**Xab2 – Pre-mRNA-splicing factor SYF1, Mus musculus**

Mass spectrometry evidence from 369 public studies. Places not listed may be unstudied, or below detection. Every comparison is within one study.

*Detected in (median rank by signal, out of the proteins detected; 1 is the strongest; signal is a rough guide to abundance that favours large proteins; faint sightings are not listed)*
* Hepa 1-6 cells	#230 of 7800 (1 study)
* activated CD4+ T cells	#210 of 4600 (2 studies, 190 to 240)
* visceral adipose tissue	#430 of 8700 (1 study)
* subcutaneous adipose tissue	#470 of 8700 (1 study)
* Hoxb8 progenitor cells	#420 of 4800 (1 study)
* Hoxb8-derived neutrophils	#580 of 3900 (1 study)
* naive CD4+ T cells	#550 of 3500 (4 studies, 230 to 1500)
* Th2 cells	#800 of 7200 (2 studies, 690 to 920)
* pancreatic cancer cells	#840 of 7100 (1 study)
* retinal progenitor cells	#730 of 4700 (1 study)
* NSC-34 cells	#1000 of 6300 (1 study)
* activated B cells	#1200 of 7800 (2 studies, 1100 to 1200)
* colon epithelium (Mus musculus with Citrobacter rodentium)	#1100 of 6300 (1 study)
* bone marrow inflammatory monocytes	#1100 of 6700 (1 study)
* ML-1 cells	#1100 of 7000 (1 study)
* CLU177 cells	#890 of 4100 (1 study)
* kidney medullary cells	#920 of 4200 (1 study)
* spleen B cells	#1100 of 5900 (2 studies, 1000 to 1200)
* cerebral microvessels	#710 of 2300 (1 study)
* induced regulatory T cells	#910 of 3800 (1 study)
* N9 microglia	#1200 of 6300 (1 study)
* blood progenitor cells	#1400 of 8300 (1 study)
* activated splenocytes	#1100 of 5000 (1 study)
* B cells	#1200 of 6000 (3 studies, 970 to 1300)
* spermatogonia	#1200 of 5900 (2 studies, 1100 to 1300)
* γδT17 cells	#1200 of 6100 (1 study)
* J774A.1 cells	#1200 of 5900 (1 study)
* lymph node T cells	#1400 of 7000 (1 study)
* naive CD8+ T cells	#1100 of 4700 (2 studies, 950 to 1300)
* monocytic MDSCs	#740 of 1900 (1 study)
* T cells	#1400 of 6100 (3 studies, 800 to 1800)
* MutuDC cells	#1400 of 6400 (1 study)
* preCFU-E bone marrow progenitors	#1200 of 4400 (1 study)
* posterior presomitic mesoderm	#1600 of 7400 (1 study)
* anterior presomitic mesoderm	#1600 of 7500 (1 study)
* muscle satellite cells	#970 of 2700 (1 study)
* CD4+ T cells	#1500 of 6600 (8 studies, middle half 1100 to 2100)
* embryo head	#1600 of 7400 (1 study)
* MH22a cells	#1500 of 6300 (1 study)
* bone marrow pro/pre-B cells	#1300 of 4200 (1 study)
* gastruloids	#1400 of 5000 (1 study)
* CD8+ T cells	#1600 of 6500 (14 studies, middle half 1200 to 1800)
* somites	#1700 of 7500 (1 study)
* spermatocytes	#1700 of 7000 (1 study)
* Ba/F3 cells	#1400 of 4900 (3 studies, 1400 to 1500)
* preMegE bone marrow progenitors	#1300 of 4200 (1 study)
* fibroblasts	#1700 of 6400 (2 studies, 1500 to 1800)
* brown adipose tissue	#1700 of 7000 (2 studies, 570 to 2900)
* Neuro-2a cells	#1800 of 6900 (3 studies, 1600 to 1800)
* BMA3.1A7 cells	#1600 of 5500 (1 study)
* cortical neurons (Mus musculus with West Nile virus)	#1500 of 4800 (1 study)
* B16-F10 cells	#1800 of 7400 (1 study)
* cytotoxic T cells	#1800 of 6600 (5 studies, 1600 to 2200)
* femur	#1800 of 6200 (1 study)
* Th17 cells	#1500 of 4600 (2 studies, 1000 to 2100)
* bone marrow monocytes	#1500 of 4100 (1 study)
* head	#1700 of 5800 (1 study)
* thymus	#2000 of 7900 (2 studies, 1900 to 2200)
* AML cells	#1700 of 5600 (1 study)
* mIMCD-3 cells	#1600 of 5100 (2 studies, 1200 to 2100)
* forebrain	#2000 of 7600 (1 study)
* hematopoietic progenitor cells	#1900 of 6600 (1 study)
* liver sinusoidal endothelial cells	#1900 of 6500 (1 study)
* T-cell blasts	#1500 of 4100 (1 study)
* pluripotent stem cells	#2000 of 7000 (1 study)
* embryonic stem cells	#1700 of 5000 (23 studies, middle half 1200 to 2100)
* KP-1 cells	#1500 of 3600 (1 study)
* intestinal organoids	#1700 of 4600 (3 studies, 1700 to 2400)
* pre-B cells	#1400 of 3100 (1 study)
* calvaria	#1700 of 4600 (1 study)
* primary myoblasts	#1800 of 5000 (2 studies, 1600 to 1900)
* bone marrow	#2200 of 7600 (2 studies, 1800 to 2600)
* forebrain excitatory neurons	#1700 of 4700 (1 study)
* forearm bone	#2100 of 6400 (1 study)
* pelvis	#2000 of 6100 (1 study)
* glomeruli	#2600 of 9700 (1 study)
* testis	#2200 of 7200 (5 studies, 2000 to 3100)
* colon epithelial cells	#2000 of 5800 (4 studies, 1200 to 3200)
* cancer-associated fibroblasts	#2000 of 5500 (1 study)
* C2C12 cells	#2300 of 7200 (1 study)
* peritoneal mast cells	#1800 of 4700 (1 study)
* Hoxb8-FL cells	#1400 of 2600 (1 study)
* LM3 cells	#2100 of 5800 (1 study)
* preosteoclasts	#2000 of 5600 (1 study)
* NIH-3T3 cells	#1900 of 4900 (5 studies, 1400 to 2900)
* spinal cord macrophages	#2500 of 8400 (1 study)
* KPK cells	#1700 of 3700 (1 study)
* LLC cells	#2000 of 5500 (1 study)
* cortical astrocytes	#2200 of 6500 (1 study)
* blastocyst	#1900 of 4400 (3 studies, 1800 to 2800)
* MEF cells	#2000 of 5100 (1 study)
* glomerular endothelial cells	#1800 of 4000 (1 study)
* leukemia stem cells	#2200 of 6100 (2 studies, 1800 to 2600)
* blood basophils	#1700 of 3700 (1 study)
* mini-oocytes	#2200 of 6000 (1 study)
* microglia	#2400 of 7000 (5 studies, 1900 to 4000)
* natural killer cells	#2000 of 4600 (2 studies, 1700 to 2300)
* podocytes	#2200 of 5500 (2 studies, 1800 to 2500)
* lung tumor	#2100 of 5000 (2 studies, 1400 to 2800)
* neural stem cells	#1900 of 4000 (3 studies, 1900 to 2300)
* IMG microglial cells	#2600 of 7700 (2 studies, 2400 to 2800)
* embryonic fibroblasts	#2400 of 6400 (19 studies, middle half 1500 to 3400)
* pancreatic islets	#2600 of 7200 (4 studies, 2300 to 3400)
* ileum	#2400 of 6100 (1 study)
* neuroblastoma tumor	#2700 of 8200 (2 studies, 2300 to 3100)
* mesangial cells	#1800 of 3500 (1 study)
* RAW264.7 cells	#2200 of 5300 (3 studies, 1800 to 2500)
* neocortex	#2200 of 5100 (1 study)
* spleen	#2700 of 7500 (9 studies, middle half 2400 to 3200)
* CGR8 cells	#2400 of 6000 (1 study)
* bone marrow neutrophils	#1900 of 3800 (2 studies, 1800 to 2000)
* inhibitory forebrain neurons	#1900 of 3800 (1 study)
* pancreatic epithelial cells	#2300 of 5400 (1 study)
* cardiac outflow tract	#2500 of 6200 (1 study)
* pancreas	#2700 of 7400 (2 studies, 2100 to 3300)
* hepatocytes	#2700 of 7100 (2 studies, 2600 to 2700)
* round spermatids	#2500 of 6100 (2 studies, 1900 to 3100)
* bone marrow-derived macrophages	#2500 of 6200 (7 studies, 1000 to 3900)
* fetal liver HSPCs	#1800 of 3300 (1 study)
* iKras PDAC cells	#2300 of 5100 (1 study)
* BV-2 cells	#2500 of 6200 (3 studies, 1400 to 3800)
* cortical thymic epithelial cells	#1700 of 2900 (1 study)
* cortical cultures (Mus musculus with Human alphaherpesvirus 1)	#2100 of 4100 (1 study)
* marginal zone B cells	#2200 of 4900 (1 study)
* splenic marginal zone B cells	#2300 of 4900 (1 study)
* forepaw	#1900 of 3500 (1 study)
* small cell lung cancer cells	#2500 of 5700 (1 study)
* pancreatic cancer organoids	#2300 of 5100 (1 study)
* embryo	#2400 of 5400 (2 studies, 1600 to 3300)
* B16 cells	#2500 of 5600 (1 study)
* dorsal root ganglion	#3100 of 8800 (2 studies, 700 to 5500)
* glomerulus	#2400 of 5100 (2 studies, 2300 to 2500)
* immortalized bone marrow-derived macrophages	#2400 of 5100 (3 studies, 1600 to 2700)
* immortalized macrophages	#2400 of 4900 (1 study)
* E0771 cells	#2600 of 6000 (1 study)
* peritoneal exudate cells	#2300 of 4700 (1 study)
* proximal colon	#2600 of 5900 (1 study)
* Y1 cells	#2000 of 3400 (1 study)
* lung neutrophils	#2200 of 4200 (1 study)
* cortical neurons	#2700 of 5800 (6 studies, 1600 to 3600)
* distal colon	#2700 of 6000 (1 study)
* blood myeloid cells	#2800 of 6000 (1 study)
* hepatoma cells	#3300 of 8600 (1 study)
* retina	#2900 of 6700 (4 studies, 2000 to 5000)
* back skin	#2200 of 3600 (1 study)
* spleen T cells	#2100 of 3300 (1 study)
* large intestine	#3100 of 7300 (1 study)
* lung fibroblasts	#3100 of 7100 (1 study)
* AML12 cells	#2800 of 5800 (2 studies, 2600 to 3100)
* GT1-7 cells	#2400 of 4200 (1 study)
* kidney tubules	#3000 of 6100 (2 studies, 2800 to 3100)
* ovary	#3200 of 6900 (2 studies, 2500 to 3800)
* lung	#3200 of 6800 (10 studies, middle half 2900 to 3900)
* colon (Mus musculus with Citrobacter rodentium)	#2700 of 4700 (1 study)
* peritoneal macrophages	#3200 of 6800 (1 study)
* jejunum	#3400 of 7600 (2 studies)
* small intestine epithelium	#2700 of 4900 (1 study)
* spinal cord stem cell cultures	#2800 of 4900 (1 study)
* primary neurons	#3800 of 9200 (1 study)
* intestinal epithelial cells	#3400 of 7300 (1 study)
* neural retina	#3100 of 6200 (2 studies, 2900 to 3400)
* astrocytes	#3300 of 6800 (2 studies, 2900 to 3700)
* small intestine	#3100 of 6000 (2 studies, 2300 to 3900)
* Pfa1 cells	#2600 of 4100 (1 study)
* skin fibroblasts	#3000 of 5400 (1 study)
* diaphragm	#3200 of 6100 (1 study)
* osteoclasts	#2400 of 3500 (1 study)
* muscle stem cells	#3100 of 5900 (2 studies)
* liver endothelial cells	#2600 of 4100 (1 study)
* gastric epithelial cells	#2700 of 4400 (1 study)
* embryonic cerebral cortex	#3200 of 6200 (2 studies, 2600 to 3900)
* mast cells	#3300 of 6600 (1 study)
* splenic red pulp macrophages	#3300 of 6400 (1 study)
* bEnd.3 cells	#3100 of 5600 (1 study)
* kidney glomerulus	#3900 of 8800 (1 study)
* cerebral cortex	#3200 of 5700 (2 studies, 1700 to 4600)
* cortical cultures	#2800 of 4200 (1 study)
* paw skin	#3600 of 6900 (2 studies, 3500 to 3700)
* cerebellum	#3500 of 6600 (5 studies, 3400 to 4600)
* lung adenocarcinoma cells	#3300 of 5500 (1 study)
* colon	#4000 of 8200 (4 studies, 3200 to 4800)
* liver	#3600 of 6500 (27 studies, middle half 2800 to 4200)
* stomach	#3900 of 7700 (3 studies, 3000 to 5100)
* cultured microglia	#3800 of 7000 (1 study)
* brain endothelial cells	#3400 of 5500 (3 studies, 1700 to 3700)
* Paneth cells	#3100 of 4600 (1 study)
* Paneth cells (Mus musculus with Salmonella enterica)	#3200 of 4600 (1 study)
* kidney	#3800 of 6700 (11 studies, middle half 3200 to 4200)
* striatum	#4500 of 8800 (1 study)
* spinal cord neural stem cells	#3500 of 5400 (1 study)
* thalamus	#4500 of 8800 (1 study)
* subcutaneous white adipose tissue	#3800 of 6100 (1 study)
* gonadal adipose tissue	#4000 of 6400 (1 study)
* thoracic aorta	#4400 of 7900 (1 study)
* tenocytes	#4000 of 6200 (1 study)
* brain	#4400 of 7600 (8 studies, middle half 4200 to 4900)
* heart	#4100 of 6500 (3 studies, 3500 to 4200)
* hippocampal neurons	#4600 of 8000 (1 study)
* intestine	#4600 of 7600 (3 studies, 2500 to 5100)
* gonadal white adipocytes	#4700 of 7600 (1 study)
* hippocampus	#4600 of 6500 (3 studies, 1700 to 5200)

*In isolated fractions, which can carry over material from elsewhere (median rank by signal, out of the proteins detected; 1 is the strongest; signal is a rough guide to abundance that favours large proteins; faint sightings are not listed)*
* retina photoreceptor segments, photoreceptor segments	#140 of 3000 (1 study)
* liver, pericentric heterochromatin	#310 of 2100 (1 study)
* pluripotent stem cells, chromatin	#540 of 5600 (1 study)
* early differentiated embryonic stem cells, chromatin	#490 of 4200 (1 study)
* C2C12 cells, nucleus	#590 of 5800 (1 study)
* embryonic stem cells, chromatin	#530 of 3900 (4 studies, 410 to 820)
* embryonic stem cells, nuclear extract	#530 of 3800 (1 study)
* liver, nucleus	#520 of 2800 (1 study)
* brain, pericentric heterochromatin	#560 of 2800 (1 study)
* epiblast stem cells, chromatin	#660 of 4000 (1 study)
* forebrain excitatory neurons, nucleus	#500 of 2100 (1 study)
* retina outer nuclear layer, outer nuclear layer	#650 of 3200 (1 study)
* pancreas, soluble fraction	#750 of 4000 (1 study)
* embryonic stem cells, nucleus	#1000 of 6700 (1 study)
* brain, nucleus	#680 of 3100 (1 study)
* pachytene/diplotene/diakinesis spermatocytes, chromatin	#610 of 2000 (1 study)
* stem cells, chromatin	#1100 of 4600 (1 study)
* mesothelial cells, membranes	#1500 of 6000 (1 study)
* bone marrow, membranes	#2500 of 8500 (1 study)

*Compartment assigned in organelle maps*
* nucleus, non-chromatin	E14TG2a cells
* nucleus	RAW264.7 cells

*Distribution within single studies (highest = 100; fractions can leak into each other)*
* blastocyst 100, morula 47, 8-cell embryo 42, 4-cell embryo 26, down to late 1-cell embryo 23
* microglia 100, BV-2 cells 32, cultured microglia 23
* bone marrow 100, small intestine 87, spleen 77, lung 55, down to gonadal adipose tissue 35
* fractions of neural stem cells: nucleus 100, cytosol 20, whole 19
* cerebellum 100, olfactory bulb 59, hippocampus 51, septum 50, down to tectum 45

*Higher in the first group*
* 8-cell embryo vs 4-cell embryo — mouse oocytes and preimplantation embryos — 1.6-fold (n=3)
* blastocyst vs full-grown oocyte — blastocysts from C57BL/6J female x PWK/PhJ male mice, cultured in vitro from 8-cell embryos vs full-grown oocytes of C57BL/6J female mice — quantified only in Blastocyst (n=2)
* wild-type C. rodentium-attached cells (6 dpi) vs uninfected — EpCAM+ colonic epithelial cells sorted from distal colon of C57BL/6 mice — 1.3-fold (n=3)
* CRM12 C. rodentium-attached cells (6 dpi) vs uninfected — EpCAM+ colonic epithelial cells sorted from distal colon of C57BL/6 mice — 1.4-fold (n=3)
* CYLD-deficient vs wild-type, day 4 of reprogramming — mouse embryonic fibroblasts and early iPSC colonies during reprogramming with Yamanaka factors — 1.6-fold (n=3)
* Rbm20 P635L knock-in vs wild type — NP-40 soluble fraction of left ventricles of 14-17 week old mice — 1.7-fold (n=6)
* Rbm20 R636Q knock-in vs wild type — NP-40 soluble fraction of left ventricles of 14-17 week old mice — 1.8-fold (n=6)
* sepsis-associated acute kidney injury vs sepsis without kidney injury, both 24 h after LPS — kidney of adult male C57BL/6 mice — 3-fold (n=6)
* 4F mini-oocytes (day 21) vs in vivo fully grown oocytes — oocyte-like cells (mini-oocytes) induced in culture from mouse embryonic stem cells vs fully grown oocytes collected from ovaries of mice — 3.5-fold (n=3)
* 8F mini-oocytes (day 21) vs in vivo fully grown oocytes — oocyte-like cells (mini-oocytes) induced in culture from mouse embryonic stem cells vs fully grown oocytes collected from ovaries of mice — 3-fold (n=3)
* monocytic MDSC vs TAM — purified monocytic myeloid-derived suppressor cells differentiated ex vivo from bone marrow of C57BL/6 mice vs ex vivo differentiated bone marrow-derived myeloid cells of C57BL/6 mice cultured in B16F0-MCSF conditioned medium — 2-fold (n=3)
* valinomycin with oleic acid vs valinomycin alone — mouse NIH-3T3 fibroblasts — quantified only in Valinomycin + oleic acid (n=3)
* Ddx41 KI/KI knock-in vs wild type — retina of mice — 1.7-fold (n=3)

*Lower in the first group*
* Compound 27 Elovl1 inhibitor (5 days) vs vehicle — cytoplasmic fraction of bone marrow cells from INR leukemic mice co-cultured with bone marrow endothelial cells — 1.6-fold (n=3)
* DSS colitis day 80 vs healthy — decellularized extracellular matrix of colon from mice — 1.7-fold (n=5)
* high-fat diet-induced obesity vs chow-fed control — inguinal white adipose tissue of adult male C57BL/6J mice — 1.9-fold (n=5)
* 4 weeks vs 1 week of age — kidney of C57BL/6J mice — 1.8-fold (n=10)
* 4 weeks vs 1 week of age — liver of C57BL/6J mice — 1.5-fold (n=10)
* IgE and IL-4 vs untreated — cultured primary mouse mast cells — 2-fold (n=4)
* IgE, IL-4 and IL-33 vs untreated — cultured primary mouse mast cells — 1.7-fold (n=4)
* P0 vs E17 — neocortex lysate of CD-1 mice — 1.6-fold (n=3)
* postnatal day 5 vs day 2 — oocytes isolated from mouse ovaries — 1.9-fold (n=6)
* high-fat diet vs control diet — visceral white adipose tissue of adult male C57BL/6 mice — 2.7-fold (n=6)

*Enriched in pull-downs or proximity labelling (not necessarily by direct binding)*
* full-length ZFP57-TurboID pull-down vs TurboID alone — streptavidin pull-downs of biotinylated proteins from nuclei of mouse embryonic stem cells — quantified only in ZFP57 full-length TurboID (n=4)
* biotin-labelled p300 proximity pull-down vs no-biotin control — streptavidin pull-downs from mouse embryonic stem cells expressing a p300 proximity-labelling fusion — 550-fold (n=6)
* mTurbo-RBM7 (10 min biotin) vs untagged cells (10 min biotin) — streptavidin pull-downs from mouse embryonic stem cells — 1400-fold (n=3)
* biotin-labelled p300 proximity pull-down vs no-biotin control — streptavidin pull-downs from mouse gastruloids expressing a p300 proximity-labelling fusion — 7.1-fold (n=3)
* TRF2 ChIP vs IgG ChIP — ChIP pull-downs of crosslinked chromatin from mouse liver — 3.9-fold (n=4)
* wild-type SFPQ pull-down vs empty vector — co-immunoprecipitations from mouse N2A cells expressing HA-tagged human SFPQ variants or empty vector — 2.8-fold (n=4)
* altSFPQ pull-down vs empty vector — co-immunoprecipitations from mouse N2A cells expressing HA-tagged human SFPQ variants or empty vector — 2.2-fold (n=4)
* MCM2-TurboID pull-down vs control — streptavidin pull-downs of biotinylated proteins from S-phase synchronized mouse NIH3T3 cells — 880-fold (n=2)
* POLE3-TurboID pull-down vs control — streptavidin pull-downs of biotinylated proteins from S-phase synchronized mouse NIH3T3 cells — 920-fold (n=2)
* POLE4-TurboID pull-down vs control — streptavidin pull-downs of biotinylated proteins from S-phase synchronized mouse NIH3T3 cells — 320-fold (n=2)
* Biotin-pd7SK pull-down vs scrambled Biotin-scr control — streptavidin pull-downs with biotinylated RNA oligonucleotides from lysate of mouse NSC-34 cells — 12-fold (n=3)
* FLAG-Trnp1 pull-down vs untagged Trnp1 control — anti-FLAG pull-downs from nuclear extracts of mouse P19 cells expressing Trnp1 — 3.1-fold (n=3)

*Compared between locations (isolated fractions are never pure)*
* brain capillary fraction vs whole brain lysate — Mus musculus — 3.2-fold higher (n=4)
* cerebellum vs frontal cortex — Mus musculus — 2-fold higher (n=8)
* nuclear extract vs cytosolic fraction — fractions of E14 mouse embryonic stem cells — 9.4-fold higher (n=2)
* villi vs crypts, both pair-fed — Mus musculus — 1.7-fold lower (n=7)
* kidney vs liver, ZT4 — Mus musculus nuclear extract — 2.9-fold lower (n=3)
* liver vs brain — Mus musculus — 1.4-fold higher (n=2)
* lung vs liver, ZT7 — Mus musculus nuclear extract — 2-fold lower (n=3)
* nucleus vs whole cell input — mouse neural stem cells — 5.4-fold higher (n=4)
* nucleus vs cytosol — mouse neural stem cells — 4.9-fold higher (n=4)
* outer nuclear layer vs photoreceptor segments, in control mice — Mus musculus — 6.9-fold lower (n=6)
* exosomes vs parental cell lysate — Mus musculus T-cell blasts — 5-fold lower (n=3)
* TIS vs parental cell lysate — Mus musculus T-cell blasts — 15-fold lower (n=3)
* exosomes vs parental cell lysate — Mus musculus T-cell blasts — 9.5-fold lower (n=3)